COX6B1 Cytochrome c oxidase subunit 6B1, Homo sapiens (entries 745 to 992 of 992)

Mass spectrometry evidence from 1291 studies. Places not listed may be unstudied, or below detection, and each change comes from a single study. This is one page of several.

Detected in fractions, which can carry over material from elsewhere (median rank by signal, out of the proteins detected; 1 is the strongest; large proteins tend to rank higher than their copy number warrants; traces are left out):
HEK293T cells, mitochondria	rank 190 of 2800 (3 studies, 79 to 430)
HEK293 cells, mitochondria	rank 200 of 3100 (6 studies, 14 to 1100)
U2OS cells, mitochondrial membranes	rank 250 of 3600 (1 study)
NCCIT cells, membranes	rank 240 of 3400 (1 study)
hippocampus, RIPA buffer extract	rank 270 of 4200 (1 study)
breast cancer cell lines, culture medium	rank 160 of 1500 (1 study)
IMR-5 cells, plasma membrane	rank 300 of 4500 (1 study)
cerebral cortex, insoluble fraction	rank 150 of 1200 (1 study)
K562 cells, mitochondria insoluble fraction	rank 280 of 2700 (1 study)
HAP1 cells, mitochondria	rank 290 of 2700 (1 study)
Kelly cells, plasma membrane	rank 340 of 3400 (1 study)
NCI-H358 tumoroids, extracellular matrix extract	rank 290 of 2500 (1 study)
MDA-MB-231 cells, membranes	rank 390 of 4300 (1 study)
HEK293T cells, gel filtration complex fractions	rank 240 of 1500 (1 study)
kidney tubulointerstitium, cellular fraction	rank 280 of 2000 (1 study)
brain, extracellular matrix	rank 220 of 1200 (1 study)
glomerulus, cellular fraction	rank 310 of 2300 (1 study)
HEK293F cells, nucleus	rank 480 of 5100 (1 study)
primary hepatocytes, culture medium	rank 210 of 870 (1 study)
liver, RIPA-soluble fraction	rank 340 of 2200 (1 study)
NLF cells, plasma membrane	rank 470 of 4300 (1 study)
engineered vascular tissue, soluble extract	rank 650 of 8100 (1 study)
spinal cord, synaptoneurosomes	rank 570 of 5500 (1 study)
HCT116 cells, membranes	rank 440 of 3100 (2 studies, 340 to 540)
hippocampus, lysis buffer extract	rank 530 of 4300 (1 study)
NB-EBC1 cells, plasma membrane	rank 580 of 5000 (1 study)
Caco-2 cells, membranes	rank 430 of 2600 (1 study)
retinal pigment epithelium, mitochondria-enriched fraction	rank 540 of 4100 (1 study)
frontal cortex, extracellular matrix	rank 260 of 900 (1 study)
bone marrow, extracellular vesicles	rank 280 of 950 (1 study)
K562 cells, mitochondria soluble fraction	rank 440 of 2200 (1 study)
liver, low-speed pellet	rank 570 of 3600 (1 study)
Caco-2 cells, culture medium	rank 420 of 2000 (1 study)
HaCaT cells, culture medium	rank 340 of 1300 (1 study)
frontal cortex, sarkosyl-insoluble fraction	rank 440 of 2100 (1 study)
pancreatic ductal adenocarcinoma cells, secretome	rank 540 of 3100 (1 study)
liver, microsomes	rank 610 of 3800 (1 study)
SH-SY5Y cells, plasma membrane	rank 680 of 4600 (1 study)
16HBE14o- cells, microvesicles	rank 620 of 3800 (1 study)
NBL-S cells, plasma membrane	rank 710 of 4800 (1 study)
retina, lysis buffer extract	rank 680 of 4400 (1 study)
brain white matter, myelin	rank 700 of 4600 (1 study)
cerebral cortex, synaptoneurosomes	rank 780 of 5400 (1 study)
HL-60 cells, nucleus	rank 420 of 1600 (2 studies, 300 to 550)
HEK293 cells, exported nanoparticle-condensate complexes	rank 540 of 2500 (1 study)
NGP cells, plasma membrane	rank 800 of 5500 (1 study)
lung, insoluble fraction	rank 400 of 1400 (1 study)
substantia nigra, neuromelanin granules	rank 480 of 1800 (1 study)
U2OS cells, chromatin	rank 730 of 3600 (2 studies, 440 to 1000)
DOK cells, migrasomes	rank 580 of 2300 (1 study)
iPSC-derived motor neurons, synaptosomes	rank 700 of 3300 (1 study)
cerebral cortex, microvessels	rank 970 of 6100 (1 study)
IMR-90 cells, insoluble fraction	rank 1100 of 7300 (1 study)
K562 cells, lysosomes	rank 790 of 3700 (1 study)
HCT116 cells, nucleus	rank 820 of 3500 (1 study)
U2OS cells, mitochondria-enriched membranes	rank 890 of 3900 (1 study)
IMR-90 cells, soluble fraction	rank 1300 of 7100 (1 study)
PC-3 cells, membranes	rank 1100 of 4600 (1 study)
HEK293 cells, nucleoplasm	rank 1000 of 3700 (2 studies, 960 to 1100)
HEK293 cells, chromatin	rank 1100 of 4500 (1 study)
white matter, extracellular vesicles	rank 1000 of 3500 (1 study)
angular gyrus, Sarkosyl-soluble fraction	rank 1100 of 4000 (1 study)
LS1034 cells, culture medium	rank 1300 of 5700 (1 study)
BLaER1 cells, chromatin	rank 1400 of 4800 (1 study)

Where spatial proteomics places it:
mitochondrion	U2OS cells, NCI-H1568 cells, NCI-H1975 cells, NCI-H2009 cells, NCI-H727 cells, Flp-In 293 cells, MRC-5 cells, fibroblasts, HFFF2 cells, HEK293 cells, THP-1 cells, iNeurons, iPSC-CMs, A549 cells

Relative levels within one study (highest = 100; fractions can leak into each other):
biliary tract cancer cell lines 100, haematopoietic and lymphoid cancer cell lines 71, prostate cancer cell lines 70, endometrium cancer cell lines 68, down to thyroid cancer cells 23
HCC1419 cells 100, T47D cells 80, MCF7 cells 63, MDA-MB-157 cells 61, down to HCC38 cells 45
foreskin fibroblasts 100, embryoid bodies 69, induced pluripotent stem cells 42
MOLM-13 cells 100, MV4-11 cells 86, EOL-1 cells 78, MM1 cells 77, down to SET-2 cells 30
G-361 cells 100, SK-MEL-3 cells 70, A375 cells 59, SK-MEL-1 cells 58, down to RPMI-7951 cells 43
SU.86.86 cells 100, KYSE-270 cells 69, TT cells 60, COR-L24 cells 25
foreskin fibroblasts 100, 2102Ep cells 55, embryonic stem cells 41
Caco-2 cells membranes 100, PNT2 cells membranes 27, SK-BR-3 cells membranes 22
HEK293T cells 100, Jurkat cells 93, CAL-33 cells 85, SK-N-AS cells 45
PLC/PRF/5 cells 100, HepG2 cells 77, SNU-182 cells 55, HuH-6 cells 53, down to PH5CH hepatocytes 24
MCF7 cells 100, NCI-H2030 cells 71, BLM cells 71, NCI-H1975 cells 64, down to Jurkat cells 36
PANC-1 cells 100, AsPC-1 cells 73, SW1990 cells 68, HPAC cells 56, down to MIA PaCa-2 cells 52
PLC/PRF/5 cells 100, HepG2 cells 77, PH5CH-LTm cells 57, SNU-182 cells 55, down to PH5CH cells 24
PANC-1 cells 100, PANC-1 and stellate cell co-culture 83
OVSAHO cells 100, A2780 cells 94, JHOC-5 cells 75, KURAMOCHI cells 64, down to ES-2 cells 24
fractions of MDA-MB-231 cells: motile vesicles 100, blebbisomes 75, large extracellular vesicles 29, small extracellular vesicles 2

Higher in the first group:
human 1BR3-hTERT immortalized fibroblasts; 6 Gy irradiation (48 h) vs untreated, in PBRM1 knockout cells: 1.7× (n=2)
human A375 melanoma cells; gemcitabine (20 nM, 24 h) vs untreated: 2.7× (n=3)
human A549 cells; NS1 G184R vs NS1 G184 virus (dsRNA-binding mutant, F103/M106 background): 1.5× (n=6)
human A673 Ewing sarcoma cells; 3D culture vs 2D adherent culture, control shGFP cells: 1.5× (n=3)
human ASC/TERT1 adipose-derived mesenchymal stem cells carrying an empty vector; osteogenic induction for 14 days vs growth medium (day 0), mock control cells: 1.6× (n=3)
human ASC/TERT1 adipose-derived mesenchymal stem cells carrying a control shRNA vector; osteogenic induction for 14 days vs growth medium (day 0), control shRNA cells: 1.7× (n=3)
primary human brain astrocytes cultured from healthy cortical tissue; SARS-CoV-2 infection vs mock: 1.5× (n=3)
primary human brain astrocytes cultured from healthy cortical tissue; HIV-1 and SARS-CoV-2 co-infection vs mock: 1.8× (n=3)
chromatin fraction of human BLaER1 cells; 24 h after induction vs uninduced, both DMSO vehicle: 2.3× (n=3)
human pluripotent stem cell-derived cardiac organoids; directed maturation protocol vs serum-free protocol: 1.8× (n=4)
chronically stimulated human primary CD8+ T cells expanded in culture; TWS119 (7 µmol/L) vs DMSO: 3.2× (n=3)
cultured human cells; STM METTL3 inhibitor vs DMSO: 1.4× (n=4)
human neocortex-derived neuroepithelial stem cell cultures; 120 days of differentiation vs undifferentiated stem cells: 2.6× (n=2)
adipocytes differentiated in culture from stromal vascular fraction cells of human subcutaneous adipose tissue; rosiglitazone vs solvent control: 1.8× (n=7)
embryoid bodies differentiated from human hi12 iPSCs vs human hi12 induced pluripotent stem cells; embryoid bodies vs iPSCs: 1.6× (n=3)
human GSC456 glioblastoma stem cells; YRDC knockdown vs control knockdown, both in high threonine medium: 2× (n=4)
human HaCaT keratinocyte cell line; conditioned medium from UVA-irradiated NHEK vs from non-irradiated NHEK: 1.5× (n=7)
human Hap1 cells; chloroquine vs untreated, both DDI2 knockout: 2× (n=2)
human HCC827 lung adenocarcinoma cells; gefitinib-resistant HCC827/GR vs parental HCC827: 2× (n=3)
human HEK293T cells; NDUFS2 knockout vs wild type: 1.7× (n=3)
human HEK293T cells; abasic-modified miR-34a vs negative control siRNA: 1.7× (n=5)
human HFF-1 foreskin fibroblasts; HCMV infection (72 h) vs mock, in wild-type cells: 2.9× (n=4)
NP-40-insoluble fraction of human IMR90 lung fibroblasts; replicative senescent vs proliferative: 2.4× (n=4)
human IMR90 lung fibroblasts; replicative senescence vs proliferative cells: 1.5× (n=4)
human hiPSC-derived Ngn2-induced neurons vs human hiPSCs; Ngn2-induced neurons (18 days) vs hiPSCs: 1.7× (n=2)
H9 human embryonic stem cells differentiating into induced neurons by NGN2 induction; day 2 vs day 0 of neuronal differentiation: 1.3× (n=2)
H9 human embryonic stem cells differentiating into induced neurons by NGN2 induction; day 4 vs day 0 of neuronal differentiation: 1.5× (n=2)
H9 human embryonic stem cells differentiating into induced neurons by NGN2 induction; day 6 vs day 0 of neuronal differentiation: 1.5× (n=2)
H9 human embryonic stem cells differentiating into induced neurons by NGN2 induction; day 8 vs day 0 of neuronal differentiation: 2.1× (n=2); this study has 3 more such comparisons
human iPSC-derived cardiomyocytes; day 60 vs day 5 of maturation, wild type: 7.8× (n=3)
human KOLF2.1J iPSCs differentiated into neurons in culture; day 7 of neuronal differentiation vs undifferentiated iPSCs: 1.6× (n=5)
human KOLF2.1J iPSCs differentiated into neurons in culture; day 10 of neuronal differentiation vs undifferentiated iPSCs: 1.8× (n=5)
human KOLF2.1J iPSCs differentiated into neurons in culture; day 14 of neuronal differentiation vs undifferentiated iPSCs: 1.6× (n=5)
human KOLF2.1J iPSCs differentiated into neurons in culture; day 21 of neuronal differentiation vs undifferentiated iPSCs: 1.7× (n=5)
human KOLF2.1J iPSCs differentiated into neurons in culture; day 28 of neuronal differentiation vs undifferentiated iPSCs: 1.9× (n=5)
human NGN3-inducible iPSC-derived neurons (NGN3m line) differentiated in culture; day 3 vs day 0 of doxycycline-induced NGN3 differentiation: 1.6× (n=3)
human NGN3-inducible iPSC-derived neurons (NGN3m line) differentiated in culture; day 5 vs day 0 of doxycycline-induced NGN3 differentiation: 2.2× (n=3)
human Ff-I01 iPSCs differentiated into hepatocyte-like cells in 2D culture; day 13 of differentiation vs day 0 iPSCs: 1.5× (n=3)
human Ff-I01 iPSCs differentiated into hepatocyte-like cells in 2D culture; day 17 of differentiation vs day 0 iPSCs: 3.1× (n=2)
human Ff-I01 iPSCs differentiated into hepatocyte-like cells in 2D culture; day 21 of differentiation vs day 0 iPSCs: 2.3× (n=3)
human jejunal enteroids derived from adult stem cells; basal-out suspension culture vs Matrigel culture, both in differentiation medium for 6 days: 2.4× (n=4)
human jejunal enteroids derived from adult stem cells; apical-out suspension culture vs Matrigel culture, both in differentiation medium for 6 days: 2.2× (n=4)
human JMSU1 bladder cancer cells; erdafitinib-resistant vs parental: 1.6× (n=3)
human K029A melanoma cells; chronic BRAF-inhibitor resistant vs parental, both DMSO-treated: 1.9× (n=3)
immortalized human KM155C25 skeletal muscle satellite cells; differentiation day 2 (48 h) vs proliferating myoblasts (day -1): 1.4× (n=3)
left ventricular myocardial tissue of human adults; aortic valve stenosis vs mitral valve regurgitation: 1.6× (n=17)
RIPA-insoluble protein fraction of human liver tissue; severe alcohol-related hepatitis vs healthy liver: 2.3× (n=11)
human MDA-MB-231 breast cancer cells; palbociclib (7 days) vs DMSO, in serum-containing medium: 1.5× (n=2)
human MDA-MB-231 breast cancer cells; palbociclib (7 days) vs DMSO, serum-free medium for the last 24 h: 1.6× (n=3)
serum-free culture medium of human MDA-MB-231 breast cancer cells; palbociclib (7 days) vs DMSO: 1.8× (n=3)
WHO grade I meningioma tumour tissue from patients; formalin-fixed paraffin-embedded vs fresh frozen preservation: 2.9× (n=8)
mitochondria isolated from COX4I1-knockout human MOLM-13 leukemia cells; wild-type COX4I1 cDNA vs empty vector: 3.6× (n=3)
human PaTu-8902 pancreatic cancer cells; 500 nM brequinar (7 days) vs DMSO: 1.6× (n=3)
human PaTu-8988T pancreatic cancer cells; 5 uM brequinar (24 h) vs DMSO: 1.4× (n=3)
patient-derived organoids from metastatic prostate cancer (line B110L); olaparib plus abiraterone (24 h) vs untreated: 1.5× (n=2)
human SH-SY5Y neuroblastoma cells; retinoic acid in 10% FBS for 6 days vs undifferentiated: 1.5× (n=3)
vastus lateralis skeletal muscle of adult men; long-term endurance training vs untrained, in men: 1.3× (n=9)
vastus lateralis skeletal muscle of adult women; long-term endurance training vs untrained, in women: 1.4× (n=8)
human SW620 colorectal cancer cells; oxaliplatin vs untreated, both with OGT knockdown: 4.3× (n=3)
post-mortem middle temporal lobe grey matter from human donors; early-onset Alzheimer's disease vs age-matched cognitively unimpaired younger controls: 2× (n=11)
human THP-1 cells; Semliki Forest virus infection vs mock: 1.6× (n=4)
PMA-differentiated human THP-1 macrophages vs human THP-1 cells; PMA-differentiated M0 macrophages vs undifferentiated THP-1 monocytes: 1.6× (n=3)

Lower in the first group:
human 22Rv1 prostate cancer cells; long-term zinc treatment vs untreated: 11× (n=3)
human 22Rv1 prostate cancer cells; PeS-9 (4 µM, 48 h) vs DMSO vehicle: 2.1× (n=3)
migrasomes purified from human 786-O renal carcinoma cells; ITM2B knockdown vs control: 2.1× (n=3)
human A549 lung adenocarcinoma cells; bleomycin (60 ug/mL, 72 h) vs DMSO control: 1.5× (n=5)
human A549 cells; influenza A virus infection (18 h) vs mock: 1.5× (n=3)
ascending colon biopsies from pediatric patients; Crohn's disease affected area vs control: 1.9× (n=32)
primary B cells isolated from human peripheral blood and cultured; EBV infection (2 days) vs uninfected: 1.4× (n=3)
primary B cells isolated from human peripheral blood and cultured; EBV infection (4 days) vs uninfected: 1.6× (n=3)
primary B cells isolated from human peripheral blood and cultured; EBV infection (7 days) vs uninfected: 1.5× (n=3)
primary B cells isolated from human peripheral blood and cultured; EBV infection (14 days) vs uninfected: 1.6× (n=3)
primary B cells isolated from human peripheral blood and cultured; EBV infection (28 days) vs uninfected: 1.8× (n=3)
large extracellular vesicles isolated from blood plasma of healthy adults; 7 days storage vs immediate processing, citrate tube: quantified only in Citrate 0 d (n=3)
cultured human cancer cells; IMT1 (96 h) vs untreated: 2.4× (n=5)
human cerebral organoids derived from stem cells; day 43 vs day 0 of differentiation: 1.4× (n=4)
human cerebral organoids derived from stem cells; day 70 vs day 0 of differentiation: 1.4× (n=4)
human cerebral organoids derived from stem cells; day 120 vs day 0 of differentiation: 1.5× (n=4)
human colon cancer epithelial cells in culture; PCM554 vs control: 1.6× (n=3)
colorectal adenocarcinoma tissue of colorectal cancer patients vs colonic mucosa of colorectal cancer patients; colorectal adenocarcinoma vs matched benign colonic mucosa: 1.5× (n=15)
human cultured cells; cysteine vs untreated: 2.8× (n=3)
human DLD-1 colorectal cancer cells; WEHI-092 (10 µM, 6 h) vs DMSO: 1.6× (n=5)
human DLD-1 colorectal adenocarcinoma cells; WEHI-092 (6 h) vs DMSO: 1.6× (n=5)
cultured human granulosa cells from patients undergoing reproductive procedures; 30 µM cannabidiol for 24 h vs ethanol solvent control: 1.9× (n=5)
human HCT116 colorectal carcinoma cells; auranofin vs untreated control: 1.6× (n=3)
human HEK293 cells; MRPS27 knockout vs wild type: 7.9× (n=4)
human HEK293 Flp-In T-REx cells; ATP5MG-tFT expression vs no fusion protein: 2× (n=4)
mitochondria isolated from human HEK293 cells; GTPBP8 knockout vs wild type: 3.2× (n=3)
human HEK293 cells; BI03058451 (1 µM, 24 h) vs DMSO: 1.4× (n=3)
human HEK293 cells; cycloheximide (100 µg/ml, 24 h) vs DMSO: 1.4× (n=3)
human HEK293 cells; CC-885 (1 µM, 24 h) vs DMSO: 1.4× (n=3)
human HEK293T cells; 10-fold excess cysteine vs complete medium (24 h): 2.2× (n=4)
human HEK293T cells; MG132 vs DMSO in complete medium: 1.6× (n=4)
human HEK293T cells; MG132 vs DMSO in cysteine-free medium: 1.5× (n=4)
human HepG2 cells; PRMT6 knockout vs none, both in JMJD5 knockout cells: 2× (n=3)
human HepG2 cells; simvastatin (25 µM, 48 h) vs vehicle control: 4× (n=3, technical repeats)
human HT-1080 fibrosarcoma cells; elesclomol with CuCl2 vs vehicle (DMSO): 1.4× (n=3)
human HT-29 colorectal adenocarcinoma cells; 50 µM mitragynine (24 h) vs DMSO vehicle: 1.7× (n=5)
human Huh7 hepatoma cells; 10 mM FAC with copper vs untreated: 2.3× (n=4)
human Huh7 hepatoma cells; 10 mM FAC with copper vs 10 mM FAC alone: 1.8× (n=4)
human Huh7.5 hepatoma cells transduced with lentivirus; dengue virus 2 infection vs mock, in empty-vector control cells: 3.8× (n=5)
proliferative early-passage human IMR90 lung fibroblasts; serum starvation (0.01% FBS, 1 day) vs complete medium: 2.8× (n=3)
day-12 induced neurons derived from human H9 embryonic stem cells; FAM134A/B/C, TEX264 and CCPG1 quintuple knockout vs wild type: 1.3× (n=3)
lysosomes isolated by Lyso-IP from human K562 CRISPRi cells (total lysosomal extract); MYLIP knockdown vs non-targeting control: 1.3× (n=3)
human K562 cells stably transduced with a lentiviral vector; LIN28A overexpression vs empty vector: 1.5× (n=3)
human K562 cells; 10-fold excess cysteine vs complete medium (24 h): 1.8× (n=4)
iPSC-derived kidney organoids at day 20 of differentiation; hypoxia (1% O2, 48 h) vs normoxia at day 20: 2.1× (n=4)
kidney organoids differentiated from human induced pluripotent stem cells; day 34 vs day 22 of differentiation: 1.5× (n=3)
liver tissue from patients with hepatocellular carcinoma; hepatocellular carcinoma tumor vs adjacent non-tumor tissue: 2.1× (n=124)
human MCF-7 breast cancer cells FACS-sorted from 3D spheroids; co-culture with neural progenitor cells vs spheroids alone: 2.1× (n=4)
human MCF7 breast cancer cells; long-term estrogen-deprived (LTED) vs parental, both serum-starved and unstimulated: 1.9× (n=3)
human MDA-MB-231 triple-negative breast cancer cells; cisplatin-resistant vs cisplatin-sensitive: 1.6× (n=3)
human MDA-MB-231 triple-negative breast cancer cells; TR-57 (150 nM, 48 h) vs DMSO vehicle: 3.6× (n=11)
human MM1.S multiple myeloma cells; dexamethasone plus spironolactone 10 µM vs solvent control: 1.5× (n=4)
mitochondria isolated from human MOLM-13 Cas9-expressing leukemia cells; COX4I1 sgRNA vs control sgRNA: 2.9× (n=3)
iPSC-derived neural stem cells from human donors; 3D neurosphere culture vs 2D monolayer culture: 1.7× (n=5)
human high-grade serous ovarian cancer cells; BCL2 inhibitor (72 h) vs DMSO: 1.8× (n=3)
formalin-fixed paraffin-embedded pancreas tissue from people; pancreatic ductal adenocarcinoma vs normal: 1.8× (n=9)
human pancreatic ductal adenocarcinoma cells; JWJ-01-306 (5 days) vs DMSO: 1.6× (n=3)
conditioned medium of human pancreatic stellate cells; crenolanib vs PDGFB: 1.7× (n=3)
human ReNcell neural stem cells differentiated into neurons; day 18 vs day 0 of neuronal induction, 3D culture: 1.6× (n=2)
human induced pluripotent stem cell-derived retinal pigment epithelium monolayers; 48 h after enzymatic dissociation vs undissociated monolayer: 1.4× (n=3)
sonicate fluid from arthroplasty components removed at revision surgery from people; periprosthetic joint infection vs non-infectious arthroplasty failure: 1.8× (n=24)
undifferentiated human THP-1 monocytic cells; 20 nm ammonium gold nanoparticles (15 µg/mL, 24 h) vs untreated: 1.7× (n=3)
human U251 glioblastoma cells under continuous temozolomide treatment; temozolomide for 21 days vs untreated: 1.7× (n=5)
chromatin fraction of human U2OS ARH3 knockout cells; olaparib vs DMSO, both ARH3 knockout with 90 min H2O2: 3.1× (n=4)
human UM-Chor1 chordoma cells expressing Cas9; TBXT-inhibiting DARPin D4 vs control DARPin E3_5, both with IGFBP3 knockout: 2.1× (n=3)
human WERI-RB1 retinoblastoma cells; etoposide-resistant WERI-ETOR vs parental WERI-RB1: 1.8× (n=5)

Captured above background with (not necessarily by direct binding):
surface-biotinylated proteins from immortalized human astrocyte cell line; biotin-labelled surface pull-down vs no-biotin control: quantified only in Astro biotin (n=3)
GFP pull-downs from human cells; full-length MKLP2-GFP pull-down vs GFP alone: quantified only in MKLP2 full-length (n=3)
anti-FLAG pull-downs from human cultured cells; TMEM126A-Flag pull-down vs wild-type control, digitonin: 14× (n=3)
anti-EZH1 pull-downs from human fibroblasts vs anti-IgG pull-downs from human fibroblasts; EZH1 pull-down vs IgG control, quiescent cells: quantified only in Quiescent EZH1 (n=3)
anti-FLAG pull-downs from human HEK293 cells; FLAG-SFXN4 pull-down vs control pull-down: 8.4× (n=3)
anti-FLAG pull-downs from human HEK293 cells; COX4-FLAG pull-down vs untagged control: quantified only in COX4-FLAG WT (n=3)
Strep pull-downs from human HEK Flp-In T-REx cells expressing MIA40-Strep vs Strep pull-downs from human HEK Flp-In T-REx cells expressing no bait (mock); MIA40-Strep pull-down vs mock control pull-down: quantified only in MIA40-Strep (n=8)
antibody-guided proximity-labeling pull-downs from human HEK293T cells; anti-TOMM20 antibody vs control IgG: 12× (n=3)
APEX proximity-labelling pull-downs from human HEK293T cells; APEX-p62 pull-down vs APEX alone: 2.3× (n=5)
anti-His pull-downs from human HEK293T Flp-In T-REx cells after DSP cross-linking and digitonin lysis; AFG3L2-His pull-down vs cells without His-tagged bait: 9.4× (n=4)
anti-His pull-downs from human HEK293T Flp-In T-REx cells after DSP cross-linking and digitonin lysis; AFG3L2 E408Q-His pull-down vs cells without His-tagged bait: 9.4× (n=4)

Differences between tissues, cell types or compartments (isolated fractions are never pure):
Homo sapiens; embryonal carcinoma cells vs foreskin fibroblasts: 1.6× lower (n=3)
extracellular vesicles isolated by density gradient from postmortem brain tissue of individuals with Alzheimer's disease; density fraction 4 (endo-lysosomal-enriched EVs) vs fraction 1 (plasma membrane-enriched EVs): 2× higher (n=8)
extracellular vesicles isolated by density gradient from postmortem brain tissue of individuals with Alzheimer's disease; density fraction 7 (mitochondria-enriched EVs) vs fraction 4 (endo-lysosomal-enriched EVs): 3× higher (n=8)
extracellular vesicles isolated by density gradient from postmortem brain tissue of individuals with Alzheimer's disease; density fraction 8 vs fraction 1: 6.9× higher (n=5)
washed milk fat globules from human breast milk; milk fat globule membrane fraction vs intact milk fat globules: 4.2× higher (n=12)
Homo sapiens CD4+ T cells; membrane/organelle fraction vs cytosol, resting cells: 4.1× higher (n=3)
Homo sapiens cultured cells; nucleus vs cytoplasm in mock-infected cells: 3.9× lower (n=4)
Homo sapiens; embryonic stem cells vs foreskin fibroblasts: 2.2× lower (n=3)
laser-capture microdissected formalin-fixed lung tissue from humans; epithelium overlying fibroblastic foci vs IPF alveoli: 2× higher (n=11)
laser-capture microdissected formalin-fixed lung tissue from humans; fibroblastic foci vs IPF alveoli: 1.6× lower (n=12)
Homo sapiens; fibroblasts vs iPSCs: 2.3× higher (n=3)
Homo sapiens foreskin fibroblasts; nuclear vs cytoplasmic fraction, mock-infected: 1.7× higher (n=3)
Homo sapiens plasma membrane; HBMEC/ciB vs hCMEC/D3 plasma membrane: 1.6× lower (n=3)
Homo sapiens HEK293F cells; nuclear fraction vs cytoplasmic fraction: 8.2× higher (n=4)
Homo sapiens; hepatic stellate cells vs hepatocytes: 5× lower (n=3)
Homo sapiens; HepG2 cells vs PH5CH hepatocytes: 3.2× higher (n=3)
Homo sapiens; Huh-7 Lunet hepatoma cells vs HEK293 cells: 1.7× higher (n=4)
extracellular vesicles from conditioned medium of human Jurkat cells; 30,000 g pellet vs 10,000 g pellet: 2.4× lower (n=3)
extracellular vesicles from conditioned medium of human Jurkat cells; 100,000 g pellet vs 10,000 g pellet: 4.1× lower (n=3)
Homo sapiens; KURAMOCHI vs OVSAHO cells: 1.6× lower (n=6)
Homo sapiens; liver sinusoidal endothelial cells vs hepatocytes: 4.4× lower (n=3)
extracellular vesicles from human MDA-MB-231 breast cancer cells; MoVes vs small EVs: 48× higher (n=3)
Homo sapiens; stroma vs tumor epithelium: 2.1× lower (n=15)
Homo sapiens; RKO cells vs iPSCs: 1.4× higher (n=3)
Homo sapiens; type 2 vs type 1 fibres, before training: 4.3× lower (n=4)
laser-microdissected formalin-fixed post-mortem human brain tissue; white matter vs cortex in control brain: 3.5× lower (n=3)

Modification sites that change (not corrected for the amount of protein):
K42 acetylation (P14854): human HAP1 cells; HDAC3 knockout with catalytically inactive HDAC3 vs wild type: 1.4× lower (n=3)
K85 acetylation (P14854): human HAP1 cells; MS-275 (3 µM, 24 h) vs untreated: 1.4× lower (n=3)